Ddx19a (ATP-dependent RNA helicase DDX19A), Mus musculus (entries 1 to 192 of 384)

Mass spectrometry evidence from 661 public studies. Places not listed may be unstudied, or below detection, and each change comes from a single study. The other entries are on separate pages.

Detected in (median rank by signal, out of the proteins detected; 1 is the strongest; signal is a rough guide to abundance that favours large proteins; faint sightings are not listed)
  full-grown oocytes: #120 of 3200 (2 studies, 110 to 140)
  1-cell embryo: #120 of 2000 (2 studies, 110 to 120)
  germinal vesicle oocytes: #170 of 3800 (2 studies, 120 to 230)
  late 2-cell embryo: #200 of 5200 (2 studies, 200 to 210)
  metaphase II oocytes: #120 of 1600 (1 study)
  late 1-cell embryo: #210 of 5200 (2 studies, 200 to 220)
  Hepa 1-6 cells: #260 of 7800 (1 study)
  2-cell embryo: #130 of 1800 (2 studies)
  4-cell embryo: #140 of 1700 (4 studies, 100 to 210)
  oocytes: #150 of 2000 (7 studies, 40 to 440)
  8-cell embryo: #150 of 1900 (4 studies, 110 to 240)
  MII oocytes: #210 of 3800 (4 studies, 110 to 260)
  lymph node T cells: #400 of 7000 (1 study)
  mini-oocytes: #380 of 6000 (1 study)
  B16-F10 cells: #420 of 7400 (1 study)
  oocytes and preimplantation embryos: #250 of 2600 (1 study)
  morula: #250 of 2400 (4 studies, 130 to 400)
  blood progenitor cells: #530 of 8300 (1 study)
  bone marrow pro/pre-B cells: #390 of 4200 (1 study)
  embryo: #470 of 5400 (2 studies, 200 to 730)
  retinal progenitor cells: #460 of 4700 (1 study)
  activated splenocytes: #490 of 5000 (1 study)
  IMG microglial cells: #620 of 7700 (2 studies, 390 to 840)
  posterior presomitic mesoderm: #620 of 7400 (1 study)
  activated CD4+ T cells: #490 of 4600 (2 studies, 430 to 560)
  somites: #650 of 7500 (1 study)
  MutuDC cells: #610 of 6400 (1 study)
  embryo head: #660 of 7400 (1 study)
  anterior presomitic mesoderm: #680 of 7500 (1 study)
  ovary: #660 of 6900 (2 studies, 440 to 880)
  ML-1 cells: #680 of 7000 (1 study)
  Th2 cells: #700 of 7200 (2 studies, 590 to 810)
  thymus: #760 of 7800 (3 studies, 660 to 1600)
  forebrain: #770 of 7600 (1 study)
  cytotoxic T cells: #720 of 6600 (5 studies, 710 to 990)
  lens: #500 of 3100 (2 studies, 450 to 560)
  pluripotent stem cells: #760 of 7000 (1 study)
  preCFU-E bone marrow progenitors: #610 of 4400 (1 study)
  CGR8 cells: #710 of 6000 (1 study)
  head: #710 of 5800 (1 study)
  LLC cells: #720 of 5500 (1 study)
  neocortex: #720 of 5100 (1 study)
  B16 cells: #760 of 5600 (1 study)
  lens fiber cells: #490 of 2300 (1 study)
  spinal cord stem cell cultures: #710 of 4900 (1 study)
  Ba/F3 cells: #720 of 4900 (3 studies, 690 to 870)
  MEF cells: #740 of 5100 (1 study)
  lung fibroblasts: #880 of 7100 (1 study)
  T cells: #750 of 5100 (4 studies, 640 to 1000)
  KPK cells: #640 of 3700 (1 study)
  blastocyst: #690 of 4200 (5 studies, 320 to 2500)
  neural progenitor cells: #520 of 2400 (3 studies, 320 to 880)
  naive CD8+ T cells: #740 of 4700 (2 studies, 680 to 800)
  CD4+ T cells: #880 of 6600 (8 studies, middle half 800 to 970)
  preMegE bone marrow progenitors: #700 of 4200 (1 study)
  muscle satellite cells: #580 of 2700 (1 study)
  muscle stem cells: #870 of 5900 (2 studies, 260 to 1500)
  small cell lung cancer cells: #860 of 5700 (1 study)
  spinal cord neural stem cells: #840 of 5400 (1 study)
  Hoxb8-FL cells: #590 of 2600 (1 study)
  Th17 cells: #780 of 4600 (2 studies, 740 to 830)
  CD8+ T cells: #950 of 6600 (15 studies, middle half 650 to 1200)
  fibroblasts: #940 of 6400 (2 studies, 790 to 1100)
  liver sinusoidal endothelial cells: #940 of 6500 (1 study)
  MH22a cells: #930 of 6300 (1 study)
  forebrain excitatory neurons: #800 of 4700 (1 study)
  colon epithelium (Mus musculus with Citrobacter rodentium): #940 of 6300 (1 study)
  spermatogonia: #910 of 5900 (2 studies, 730 to 1100)
  fetal liver HSPCs: #730 of 3800 (1 study)
  diaphragm: #930 of 6100 (1 study)
  embryonic cerebral cortex: #940 of 6200 (2 studies, 920 to 960)
  hematopoietic progenitor cells: #980 of 6600 (1 study)
  BMA3.1A7 cells: #900 of 5500 (1 study)
  B cells: #950 of 6000 (3 studies, 470 to 1100)
  pre-B cells: #670 of 3000 (2 studies, 510 to 830)
  iKras PDAC cells: #880 of 5100 (1 study)
  lung tumor-derived cells: #520 of 1800 (1 study)
  MPC3 cells: #620 of 2500 (1 study)
  spermatocytes: #1000 of 7000 (1 study)
  tail tendon: #600 of 2300 (1 study)
  cardiac endothelial cells: #590 of 2100 (1 study)
  BV-2 cells: #1000 of 6000 (5 studies, 390 to 1200)
  γδT17 cells: #1000 of 6100 (1 study)
  tenocytes: #1000 of 6200 (1 study)
  RAW264.7 cells: #940 of 5100 (4 studies, 870 to 1300)
  bone marrow inflammatory monocytes: #1100 of 6700 (1 study)
  embryonic stem cells: #930 of 4900 (26 studies, middle half 730 to 1100)
  lung adenocarcinoma cells: #1000 of 5500 (1 study)
  LM3 cells: #1000 of 5800 (1 study)
  cardiac outflow tract: #1100 of 6200 (1 study)
  inhibitory forebrain neurons: #840 of 3800 (1 study)
  RAW264.7 cells (Mus musculus with Streptococcus suis): #730 of 2800 (1 study)
  bone marrow monocytes: #880 of 4100 (1 study)
  NCU10K cells: #840 of 3600 (1 study)
  large intestine: #1200 of 7300 (1 study)
  immortalized bone marrow-derived macrophages: #940 of 4400 (5 studies, 850 to 1800)
  spleen T cells: #830 of 3300 (1 study)
  pericytes: #1000 of 5000 (1 study)
  natural killer cells: #980 of 4600 (2 studies, 890 to 1100)
  spleen B cells: #1100 of 5900 (2 studies, 1000 to 1200)
  neural retina: #1200 of 6200 (2 studies, 1000 to 1300)
  immortalized macrophages: #880 of 3400 (2 studies, 710 to 1100)
  T-cell blasts: #980 of 4100 (1 study)
  spleen: #1200 of 6300 (12 studies, middle half 940 to 1800)
  heart left ventricle: #990 of 4200 (3 studies, 840 to 1300)
  induced regulatory T cells: #950 of 3800 (1 study)
  NSC-34 cells: #1200 of 6300 (1 study)
  mIMCD-3 cells: #1100 of 5100 (2 studies, 1000 to 1200)
  nucleus pulposus: #1000 of 4300 (1 study)
  pancreatic cancer organoids: #1100 of 5100 (1 study)
  E0771 cells: #1200 of 6000 (1 study)
  AML cells: #1200 of 5600 (1 study)
  neural stem cells: #940 of 3600 (4 studies, 750 to 1300)
  kidney medullary cells: #1000 of 4200 (1 study)
  NIH-3T3 cells: #1200 of 5300 (6 studies, 760 to 1800)
  gastric epithelial cells: #1100 of 4400 (1 study)
  cortical neurons (Mus musculus with West Nile virus): #1100 of 4800 (1 study)
  marginal zone B cells: #1100 of 4900 (1 study)
  splenic marginal zone B cells: #1100 of 4900 (1 study)
  colon (Mus musculus with Citrobacter rodentium): #1100 of 4700 (1 study)
  bone marrow-derived macrophages: #1200 of 5100 (11 studies, middle half 930 to 1400)
  olfactory bulb: #880 of 2800 (1 study)
  thalamus: #1600 of 8800 (1 study)
  MIN6 cells: #910 of 3000 (1 study)
  neuroblastoma tumor: #1500 of 8200 (2 studies, 920 to 2100)
  GT1-7 cells: #1000 of 3700 (1 study)
  cecal submucosal edema: #770 of 2100 (1 study)
  gonadal adipose tissue: #1400 of 6400 (1 study)
  gastruloids: #1200 of 5000 (1 study)
  left atrium: #1300 of 5300 (2 studies, 1200 to 1300)
  Paneth cells (Mus musculus with Salmonella enterica): #1200 of 4600 (1 study)
  bEnd.3 cells: #1300 of 5300 (2 studies)
  skin: #1300 of 5100 (2 studies, 1100 to 1400)
  kidney glomerulus: #1600 of 8800 (1 study)
  abscess interface (Mus musculus with Staphylococcus aureus): #830 of 2200 (1 study)
  retina: #1100 of 3800 (12 studies, middle half 1000 to 1200)
  activated T cells: #850 of 2300 (1 study)
  Paneth cells: #1200 of 4600 (1 study)
  Pfa1 cells: #1100 of 4100 (1 study)
  embryonic fibroblasts: #1300 of 5000 (25 studies, middle half 890 to 1500)
  cortical GFP-negative cells: #1100 of 3900 (2 studies, 1100 to 1200)
  spinal cord macrophages: #1600 of 8400 (1 study)
  kidney abscess (Mus musculus with Staphylococcus aureus): #830 of 2100 (1 study)
  cancer-associated fibroblasts: #1400 of 5500 (1 study)
  right atrium: #1400 of 5500 (2 studies, 1300 to 1400)
  glomerular endothelial cells: #1200 of 4000 (1 study)
  intestinal organoids: #1200 of 4600 (3 studies, 880 to 1300)
  CLU177 cells: #1200 of 4100 (1 study)
  cultured microglia: #1500 of 7000 (1 study)
  3T3-L1 adipocytes: #1000 of 3000 (1 study)
  cortical astrocytes: #1500 of 6500 (1 study)
  pancreas: #1500 of 7000 (3 studies, 1500 to 1600)
  osteoclasts: #1100 of 3400 (1 study)
  blood basophils: #1100 of 3700 (1 study)
  bone marrow neutrophils: #1200 of 4000 (3 studies, 730 to 1500)
  lineage-negative bone marrow cells: #1200 of 4000 (1 study)
  pancreatic epithelial cells: #1400 of 5400 (1 study)
  sublingual gland: #1200 of 3900 (1 study)
  alveolar type 2 cells: #1200 of 3700 (1 study)
  J774A.1 cells: #1500 of 5900 (1 study)
  AML12 cells: #1200 of 4100 (3 studies, 780 to 1900)
  bone marrow: #1300 of 4400 (4 studies, 580 to 1400)
  N9 microglia: #1600 of 6300 (1 study)
  microglia: #1500 of 5600 (10 studies, middle half 1400 to 1800)
  LSK hematopoietic stem and progenitor cells: #770 of 1500 (1 study)
  liver endothelial cells: #1300 of 4100 (1 study)
  colon epithelial cells: #1500 of 5800 (4 studies, 590 to 2100)
  jejunum: #1600 of 6700 (2 studies, 1600 to 1700)
  cortical thymic epithelial cells: #1100 of 2900 (1 study)
  preosteoclasts: #1500 of 5600 (1 study)
  stomach: #1800 of 7700 (3 studies, 1100 to 2100)
  cortical neurons: #1500 of 5500 (7 studies, 1100 to 2100)
  lung: #1600 of 5700 (18 studies, middle half 1400 to 2000)
  paw skin: #1700 of 6900 (2 studies, 1500 to 1900)
  submandibular gland: #1300 of 3900 (1 study)
  intestinal crypts: #1300 of 4100 (1 study)
  right ventricle: #1500 of 4900 (3 studies, 1400 to 2600)
  hepatoma cells: #1900 of 8600 (1 study)
  distal colon: #1600 of 6000 (1 study)
  lung tumor: #1600 of 5500 (1 study)
  mammary tumor cells: #1100 of 2800 (2 studies, 1000 to 1200)
  skin fibroblasts: #1600 of 5400 (1 study)
  peritoneal macrophages: #1800 of 6800 (1 study)
  granulosa cells: #1200 of 3200 (1 study)
  Hoxb8 progenitor cells: #1500 of 4800 (1 study)
  testis: #1800 of 7200 (5 studies, 1700 to 2400)
  thoracic aorta: #1900 of 7900 (1 study)
  proximal colon: #1700 of 5900 (1 study)
  KP-1 cells: #1300 of 3600 (1 study)
  ileum: #1700 of 6100 (1 study)
  splenic red pulp macrophages: #1800 of 6400 (1 study)
  small intestine: #1700 of 6000 (2 studies, 990 to 2500)